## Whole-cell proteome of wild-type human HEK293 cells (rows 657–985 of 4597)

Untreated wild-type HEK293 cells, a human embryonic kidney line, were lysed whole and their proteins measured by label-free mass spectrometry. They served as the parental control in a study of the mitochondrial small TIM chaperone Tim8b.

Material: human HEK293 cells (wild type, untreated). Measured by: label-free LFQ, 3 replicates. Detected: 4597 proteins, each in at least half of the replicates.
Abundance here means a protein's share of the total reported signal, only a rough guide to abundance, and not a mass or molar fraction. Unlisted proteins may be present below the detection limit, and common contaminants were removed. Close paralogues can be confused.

rank	gene_name	name	abundance (ppm)
657	USP14	Ubiquitin carboxyl-terminal hydrolase 14	250
658	CA2	Carbonic anhydrase 2	250
659	HDAC2	Histone deacetylase 2	250
660	ADAR	Double-stranded RNA-specific adenosine deaminase	250
661	NOLC1	Nucleolar and coiled-body phosphoprotein 1	250
662	THRAP3	Thyroid hormone receptor-associated protein 3	250
663	HSPA4L	Heat shock 70 kDa protein 4L	250
664	USP7	Ubiquitin carboxyl-terminal hydrolase 7	250
665	MSH2	DNA mismatch repair protein Msh2	250
666	PAFAH1B3	Platelet-activating factor acetylhydrolase IB subunit alpha1	250
667	GNAS	Guanine nucleotide-binding protein G(s) subunit alpha isoforms XLas	240
668	EIF2S2	Eukaryotic translation initiation factor 2 subunit 2	240
669	CLUH	Clustered mitochondria protein homolog	240
670	CNOT1	CCR4-NOT transcription complex subunit 1	240
671	HACD3	Very-long-chain (3R)-3-hydroxyacyl-CoA dehydratase 3	240
672	CTNNA1	Catenin alpha-1	240
673	DKC1	H/ACA ribonucleoprotein complex subunit DKC1	240
674	XPOT	Exportin-T	240
675	CDC5L	Cell division cycle 5-like protein	240
676	SNRPA1	U2 small nuclear ribonucleoprotein A'	240
677	SAFB	Scaffold attachment factor B1	240
678	PREP	Prolyl endopeptidase	240
679	UROD	Uroporphyrinogen decarboxylase	240
680	PITPNB	Phosphatidylinositol transfer protein beta isoform	240
681	LARP1	La-related protein 1	240
682	DNAJC7	DnaJ homolog subfamily C member 7	240
683	IDH1	Isocitrate dehydrogenase [NADP] cytoplasmic	240
684	PRDX4	Peroxiredoxin-4	240
685	CNPY2	Protein canopy homolog 2	240
686	U2SURP	U2 snRNP-associated SURP motif-containing protein	240
687	PDHA1	Pyruvate dehydrogenase E1 component subunit alpha, somatic form, mitochondrial	240
688	SRRT	Serrate RNA effector molecule homolog	240
689	BLVRA	Biliverdin reductase A	240
690	COPG1	Coatomer subunit gamma-1	240
691	RAB1B/RAB1C	Ras-related protein Rab-1B	240
692	RBM14	RNA-binding protein 14	230
693	FUBP3	Far upstream element-binding protein 3	230
694	GLA	Alpha-galactosidase A	230
695	PSMA3	Proteasome subunit alpha type-3	230
696	NUMA1	Nuclear mitotic apparatus protein 1	230
697	IARS2	Isoleucine--tRNA ligase, mitochondrial	230
698	GFPT1	Glutamine--fructose-6-phosphate aminotransferase [isomerizing] 1	230
699	PAFAH1B2	Platelet-activating factor acetylhydrolase IB subunit alpha2	230
700	SRP9	Signal recognition particle 9 kDa protein	230
701	HADHB	Trifunctional enzyme subunit beta, mitochondrial	230
702	CHERP	Calcium homeostasis endoplasmic reticulum protein	230
703	RNPEP	Aminopeptidase B	230
704	GNB1	Guanine nucleotide-binding protein G(I)/G(S)/G(T) subunit beta-1	230
705	NAT10	RNA cytidine acetyltransferase	230
706	ACIN1	Apoptotic chromatin condensation inducer in the nucleus	230
707	DARS2	Aspartate--tRNA ligase, mitochondrial	230
708	ATP6V1B2	V-type proton ATPase subunit B, brain isoform	230
709	CSK	Tyrosine-protein kinase CSK	230
710	COPS4	COP9 signalosome complex subunit 4	230
711	DNAJA1	DnaJ homolog subfamily A member 1	230
712	NAA10	N-alpha-acetyltransferase 10	230
713	LMAN2	Vesicular integral-membrane protein VIP36	220
714	TOMM40	Mitochondrial import receptor subunit TOM40 homolog	220
715	PSMD14	26S proteasome non-ATPase regulatory subunit 14	220
716	PITRM1	Presequence protease, mitochondrial	220
717	SEPTIN2	Septin-2	220
718	SARNP	SAP domain-containing ribonucleoprotein	220
719	SFXN1	Sideroflexin-1	220
720	GTF2I	General transcription factor II-I	220
721	EIF1	Eukaryotic translation initiation factor 1	220
722	ACAA2	3-ketoacyl-CoA thiolase, mitochondrial	220
723	ACO2	Aconitate hydratase, mitochondrial	220
724	MTHFD1L	Monofunctional C1-tetrahydrofolate synthase, mitochondrial	220
725	MSH6	DNA mismatch repair protein Msh6	220
726	TCERG1	Transcription elongation regulator 1	220
727	TECR	Very-long-chain enoyl-CoA reductase	220
728	FUBP1	Far upstream element-binding protein 1	220
729	PSMB5	Proteasome subunit beta type-5	220
730	EIF5	Eukaryotic translation initiation factor 5	220
731	SEC31A	Protein transport protein Sec31A	220
732	NAA50	N-alpha-acetyltransferase 50	220
733	AGO2	Protein argonaute-2	220
734	DDX39A	ATP-dependent RNA helicase DDX39A	220
735	ARCN1	Coatomer subunit delta	220
736	CORO1C	Coronin-1C	210
737	MAPK1	Mitogen-activated protein kinase 1	210
738	ATP5PD	ATP synthase peripheral stalk subunit d, mitochondrial	210
739	VRK1	Serine/threonine-protein kinase VRK1	210
740	GLOD4	Glyoxalase domain-containing protein 4	210
741	MAT2B	Methionine adenosyltransferase 2 subunit beta	210
742	DAZAP1	DAZ-associated protein 1	210
743	DSTN	Destrin	210
744	COX6B1	Cytochrome c oxidase subunit 6B1	210
745	TXNDC17	Thioredoxin domain-containing protein 17	210
746	EIF3H	Eukaryotic translation initiation factor 3 subunit H	210
747	RBM3	RNA-binding protein 3	210
748	EWSR1	RNA-binding protein EWS	210
749	SMU1	WD40 repeat-containing protein SMU1	210
750	CDC37	Hsp90 co-chaperone Cdc37	210
751	MAP4	Microtubule-associated protein 4	210
752	PEPD	Xaa-Pro dipeptidase	210
753	PSMD8	26S proteasome non-ATPase regulatory subunit 8	210
754	PAFAH1B1	Platelet-activating factor acetylhydrolase IB subunit beta	210
755	SRPK1	SRSF protein kinase 1	210
756	EPB41L3	Band 4.1-like protein 3	210
757	SUPT6H	Transcription elongation factor SPT6	210
758	LMAN1	Protein ERGIC-53	210
759	PPAT	Amidophosphoribosyltransferase	210
760	THOP1	Thimet oligopeptidase	200
761	ADK	Adenosine kinase	200
762	IDH3B	Isocitrate dehydrogenase [NAD] subunit beta, mitochondrial	200
763	TARDBP	TAR DNA-binding protein 43	200
764	NSF	Vesicle-fusing ATPase	200
765	CDKN2A	Cyclin-dependent kinase inhibitor 2A	200
766	XPO7	Exportin-7	200
767	ME2	NAD-dependent malic enzyme, mitochondrial	200
768	KIF11	Kinesin-like protein KIF11	200
769	ARPC2	Actin-related protein 2/3 complex subunit 2	200
770	RAD50	DNA repair protein RAD50	200
771	MCMBP	Mini-chromosome maintenance complex-binding protein	200
772	SLC1A5	Neutral amino acid transporter B(0)	200
773	DYNLL2	Dynein light chain 2, cytoplasmic	200
774	UBAP2L	Ubiquitin-associated protein 2-like	200
775	DDX23	Probable ATP-dependent RNA helicase DDX23	200
776	STAU1	Double-stranded RNA-binding protein Staufen homolog 1	200
777	COPS6	COP9 signalosome complex subunit 6	200
778	PMPCA	Mitochondrial-processing peptidase subunit alpha	200
779	PSME1	Proteasome activator complex subunit 1	200
780	METAP2	Methionine aminopeptidase 2	200
781	PIN1	Peptidyl-prolyl cis-trans isomerase NIMA-interacting 1	200
782	ERP44	Endoplasmic reticulum resident protein 44	200
783	MRPL37	Large ribosomal subunit protein mL37	200
784	UBE2O	(E3-independent) E2 ubiquitin-conjugating enzyme	200
785	GATD3	Glutamine amidotransferase-like class 1 domain-containing protein 3, mitochondrial	200
786	DRG1	Developmentally-regulated GTP-binding protein 1	200
787	NUDT19	Acyl-coenzyme A diphosphatase NUDT19	200
788	TIMM44	Mitochondrial import inner membrane translocase subunit TIM44	200
789	ME1	NADP-dependent malic enzyme	200
790	UBE2M	NEDD8-conjugating enzyme Ubc12	200
791	DNPH1	5-hydroxymethyl-dUMP N-hydrolase	200
792	POLR2B	DNA-directed RNA polymerase II subunit RPB2	200
793	HMGB3	High mobility group protein B3	200
794	LMNB2	Lamin-B2	200
795	ATXN10	Ataxin-10	200
796	IDI1	Isopentenyl-diphosphate Delta-isomerase 1	190
797	ENO2	Gamma-enolase	190
798	TTN	Titin	190
799	BAG6	Large proline-rich protein BAG6	190
800	TUBA1C	Tubulin alpha-1C chain	190
801	EIF4G2	Eukaryotic translation initiation factor 4 gamma 2	190
802	ALDH2	Aldehyde dehydrogenase, mitochondrial	190
803	SKP1	S-phase kinase-associated protein 1	190
804	MYO6	Unconventional myosin-VI	190
805	PELP1	Proline-, glutamic acid- and leucine-rich protein 1	190
806	PPM1G	Protein phosphatase 1G	190
807	TUBB6	Tubulin beta-6 chain	190
808	GRWD1	Glutamate-rich WD repeat-containing protein 1	190
809	HAT1	Histone acetyltransferase type B catalytic subunit	190
810	SNRNP40	U5 small nuclear ribonucleoprotein 40 kDa protein	190
811	RPA3	Replication protein A 14 kDa subunit	190
812	DLD	Dihydrolipoyl dehydrogenase, mitochondrial	190
813	CKMT1A	Creatine kinase U-type, mitochondrial	190
814	PGM1	Phosphoglucomutase-1	190
815	ATP5F1D	ATP synthase F(1) complex subunit delta, mitochondrial	190
816	HLA-A	HLA class I histocompatibility antigen, A alpha chain	190
817	EDC4	Enhancer of mRNA-decapping protein 4	190
818	TRIP13	Pachytene checkpoint protein 2 homolog	190
819	PSMB3	Proteasome subunit beta type-3	190
820	HNRNPUL2	Heterogeneous nuclear ribonucleoprotein U-like protein 2	190
821	BCAP31	B-cell receptor-associated protein 31	190
822	UBE2I	SUMO-conjugating enzyme UBC9	190
823	NANS	N-acetylneuraminate-9-phosphate synthase	190
824	RAD23B	UV excision repair protein RAD23 homolog B	190
825	TBCE	Tubulin-specific chaperone E	190
826	PPIF	Peptidyl-prolyl cis-trans isomerase F, mitochondrial	190
827	GRPEL1	GrpE protein homolog 1, mitochondrial	190
828	SLC25A1	Tricarboxylate transport protein, mitochondrial	180
829	TSR1	Pre-rRNA-processing protein TSR1 homolog	180
830	ATXN2L	Ataxin-2-like protein	180
831	SRSF4	Serine/arginine-rich splicing factor 4	180
832	PSMB4	Proteasome subunit beta type-4	180
833	NOC2L	Nucleolar complex protein 2 homolog	180
834	TCOF1	Treacle protein	180
835	KIFBP	KIF-binding protein	180
836	FH	Fumarate hydratase, mitochondrial	180
837	SRSF10	Serine/arginine-rich splicing factor 10	180
838	LBR	Delta(14)-sterol reductase LBR	180
839	PES1	Pescadillo homolog	180
840	PAK2	Serine/threonine-protein kinase PAK 2	180
841	TFAM	Transcription factor A, mitochondrial	180
842	CDC27	Cell division cycle protein 27 homolog	180
843	RPLP1	Large ribosomal subunit protein P1	180
844	ESYT1	Extended synaptotagmin-1	180
845	NSFL1C	NSFL1 cofactor p47	180
846	CMPK1	UMP-CMP kinase	180
847	SMS	Spermine synthase	180
848	PYCR2	Pyrroline-5-carboxylate reductase 2	180
849	SEPTIN7	Septin-7	180
850	EEF1E1	Eukaryotic translation elongation factor 1 epsilon-1	180
851	SBDS	Ribosome maturation protein SBDS	180
852	VBP1	Prefoldin subunit 3	180
853	TNPO3	Transportin-3	180
854	DBI	Acyl-CoA-binding protein	180
855	NOMO2/NOMO3	BOS complex subunit NOMO2	180
856	ACTR2	Actin-related protein 2	180
857	GRSF1	G-rich sequence factor 1	180
858	ADH5	Alcohol dehydrogenase class-3	170
859	UBE2V1	Ubiquitin-conjugating enzyme E2 variant 1	170
860	PFDN2	Prefoldin subunit 2	170
861	FHL1	Four and a half LIM domains protein 1	170
862	KCTD12	BTB/POZ domain-containing protein KCTD12	170
863	SGTA	Small glutamine-rich tetratricopeptide repeat-containing protein alpha	170
864	RPL29	Large ribosomal subunit protein eL29	170
865	EIF4H	Eukaryotic translation initiation factor 4H	170
866	PSMB6	Proteasome subunit beta type-6	170
867	NUP133	Nuclear pore complex protein Nup133	170
868	SNRPE	Small nuclear ribonucleoprotein E	170
869	POLD1	DNA polymerase delta catalytic subunit	170
870	AGL	Glycogen debranching enzyme	170
871	DCTPP1	dCTP pyrophosphatase 1	170
872	EBNA1BP2	Probable rRNA-processing protein EBP2	170
873	PPP5C	Serine/threonine-protein phosphatase 5	170
874	PFDN5	Prefoldin subunit 5	170
875	SDHB	Succinate dehydrogenase [ubiquinone] iron-sulfur subunit, mitochondrial	170
876	DLAT	Dihydrolipoyllysine-residue acetyltransferase component of pyruvate dehydrogenase complex, mitochondrial	170
877	ASS1	Argininosuccinate synthase	170
878	RBM8A	RNA-binding protein 8A	170
879	COPE	Coatomer subunit epsilon	170
880	WDR77	Methylosome protein WDR77	170
881	NUP205	Nuclear pore complex protein Nup205	170
882	SRP14	Signal recognition particle 14 kDa protein	170
883	HSPBP1	Hsp70-binding protein 1	170
884	MACF1	Microtubule-actin cross-linking factor 1, isoforms 1/2/3/4/5	170
885	KPNA6	Importin subunit alpha-7	170
886	SYAP1	Synapse-associated protein 1	170
887	RBM25	RNA-binding protein 25	170
888	EIF3J	Eukaryotic translation initiation factor 3 subunit J	170
889	CNDP2	Cytosolic non-specific dipeptidase	170
890	COX5B	Cytochrome c oxidase subunit 5B, mitochondrial	170
891	SF3A2	Splicing factor 3A subunit 2	170
892	RAB6A	Ras-related protein Rab-6A	170
893	H2AC6/H2AC25/H2AC4	Histone H2A type 1-C	170
894	FTSJ3	pre-rRNA 2'-O-ribose RNA methyltransferase FTSJ3	170
895	RCN1	Reticulocalbin-1	170
896	NUP93	Nuclear pore complex protein Nup93	170
897	CRKL	Crk-like protein	170
898	GRB2	Growth factor receptor-bound protein 2	170
899	UBR4	E3 ubiquitin-protein ligase UBR4	170
900	ABCF2	ATP-binding cassette sub-family F member 2	160
901	PFKL	ATP-dependent 6-phosphofructokinase, liver type	160
902	DDX20	Probable ATP-dependent RNA helicase DDX20	160
903	GLS	Glutaminase kidney isoform, mitochondrial	160
904	MRPL12	Large ribosomal subunit protein bL12m	160
905	NDUFA5	NADH dehydrogenase [ubiquinone] 1 alpha subcomplex subunit 5	160
906	HCFC1	Host cell factor 1	160
907	CNN3	Calponin-3	160
908	DPYSL3	Dihydropyrimidinase-related protein 3	160
909	DYNC1LI1	Cytoplasmic dynein 1 light intermediate chain 1	160
910	SLIRP	SRA stem-loop-interacting RNA-binding protein, mitochondrial	160
911	YWHAH	14-3-3 protein eta	160
912	SPAG9	C-Jun-amino-terminal kinase-interacting protein 4	160
913	RBM12	RNA-binding protein 12	160
914	COPS2	COP9 signalosome complex subunit 2	160
915	DDX42	ATP-dependent RNA helicase DDX42	160
916	MCTS1	Malignant T-cell-amplified sequence 1	160
917	TYMS	Thymidylate synthase	160
918	STK26	Serine/threonine-protein kinase 26	160
919	CDK4	Cyclin-dependent kinase 4	160
920	SRP68	Signal recognition particle subunit SRP68	160
921	ERP29	Endoplasmic reticulum resident protein 29	160
922	DDX27	Probable ATP-dependent RNA helicase DDX27	160
923	NDUFS3	NADH dehydrogenase [ubiquinone] iron-sulfur protein 3, mitochondrial	160
924	IGF2BP3	Insulin-like growth factor 2 mRNA-binding protein 3	160
925	NDUFS2	NADH dehydrogenase [ubiquinone] iron-sulfur protein 2, mitochondrial	160
926	NNT	NAD(P) transhydrogenase, mitochondrial	160
927	TMSB10	Thymosin beta-10	160
928	TP53	Cellular tumor antigen p53	160
929	SNRPF	Small nuclear ribonucleoprotein F	160
930	PSMB7	Proteasome subunit beta type-7	160
931	RPL7L1	Ribosomal protein uL30-like	160
932	STOML2	Stomatin-like protein 2, mitochondrial	160
933	ENAH	Protein enabled homolog	160
934	GDI1	Rab GDP dissociation inhibitor alpha	160
935	HSPA6	Heat shock 70 kDa protein 6	160
936	SRSF6	Serine/arginine-rich splicing factor 6	160
937	SNRPA	U1 small nuclear ribonucleoprotein A	160
938	EIF2B1	Translation initiation factor eIF2B subunit alpha	160
939	NDUFA9	NADH dehydrogenase [ubiquinone] 1 alpha subcomplex subunit 9, mitochondrial	160
940	SORD	Sorbitol dehydrogenase	150
941	TRA2B	Transformer-2 protein homolog beta	150
942	ELOB	Elongin-B	150
943	DDX54	ATP-dependent RNA helicase DDX54	150
944	RO60	RNA-binding protein RO60	150
945	PGM2	Phosphopentomutase	150
946	SLC25A11	Mitochondrial 2-oxoglutarate/malate carrier protein	150
947	ELOC	Elongin-C	150
948	SRP54	Signal recognition particle subunit SRP54	150
949	IMPDH1	Inosine-5'-monophosphate dehydrogenase 1	150
950	PMPCB	Mitochondrial-processing peptidase subunit beta	150
951	NAXE	NAD(P)H-hydrate epimerase	150
952	NDUFS1	NADH-ubiquinone oxidoreductase 75 kDa subunit, mitochondrial	150
953	PDHB	Pyruvate dehydrogenase E1 component subunit beta, mitochondrial	150
954	PFKM	ATP-dependent 6-phosphofructokinase, muscle type	150
955	MARCKS	Myristoylated alanine-rich C-kinase substrate	150
956	EMC1	ER membrane protein complex subunit 1	150
957	BOP1	Ribosome biogenesis protein BOP1	150
958	YWHAG	14-3-3 protein gamma	150
959	MPI	Mannose-6-phosphate isomerase	150
960	FDFT1	Squalene synthase	150
961	EPB41L2	Band 4.1-like protein 2	150
962	ACP1	Low molecular weight phosphotyrosine protein phosphatase	150
963	GPS1	COP9 signalosome complex subunit 1	150
964	CAPN2	Calpain-2 catalytic subunit	150
965	ERO1A	ERO1-like protein alpha	150
966	CUL4B	Cullin-4B	150
967	PCM1	Pericentriolar material 1 protein	150
968	AGK	Acylglycerol kinase, mitochondrial	150
969	BCCIP	BRCA2 and CDKN1A-interacting protein	150
970	GSTP1	Glutathione S-transferase P	150
971	AP3B1	AP-3 complex subunit beta-1	150
972	CBS	Cystathionine beta-synthase	150
973	TUBG1/TUBG2	Tubulin gamma-1 chain	150
974	BYSL	Bystin	150
975	TRIM25	E3 ubiquitin/ISG15 ligase TRIM25	150
976	RPS6KA3	Ribosomal protein S6 kinase alpha-3	150
977	EIF2A	Eukaryotic translation initiation factor 2A	150
978	DNAAF5	Dynein axonemal assembly factor 5	150
979	NOC3L	Nucleolar complex protein 3 homolog	150
980	SLC25A13	Electrogenic aspartate/glutamate antiporter SLC25A13, mitochondrial	150
981	CCDC47	PAT complex subunit CCDC47	150
982	KIF1A	Kinesin-like protein KIF1A	150
983	DTYMK	Thymidylate kinase	150
984	ANXA11	Annexin A11	140
985	H2AX/H2AC1	Histone H2AX	140